# Daphnia magna EOG090X081J – EOG090X081J

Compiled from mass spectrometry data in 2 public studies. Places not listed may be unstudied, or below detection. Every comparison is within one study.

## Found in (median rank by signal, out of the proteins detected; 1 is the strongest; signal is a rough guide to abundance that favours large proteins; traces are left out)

gut — #570 of 5000 (1 study)
whole body — #1100 of 4400 (1 study)
whole organism — #850 of 2300 (1 study)